Candida albicans OSM2 – Fumarate reductase

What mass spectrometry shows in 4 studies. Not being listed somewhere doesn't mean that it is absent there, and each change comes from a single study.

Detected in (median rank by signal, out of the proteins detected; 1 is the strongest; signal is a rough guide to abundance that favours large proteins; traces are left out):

* cultured cells — no. 1400 of 3800 (2 studies, 610 to 2200)
* bone marrow-derived macrophages (Mus musculus with Candida albicans) — no. 3200 of 9300 (1 study)

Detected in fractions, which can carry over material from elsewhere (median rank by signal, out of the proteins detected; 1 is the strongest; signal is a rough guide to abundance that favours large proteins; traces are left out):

* cultured cells, mitochondria — no. 64 of 2000 (1 study)

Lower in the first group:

* YNB-NAG vs YNB minimal medium [Candida albicans SC5314 cells]: 2.1× (n=4)
* Lee medium vs YNB minimal medium [Candida albicans SC5314 cells]: 4.5× (n=4)
* Spider medium vs YNB minimal medium [Candida albicans SC5314 cells]: 3.7× (n=4)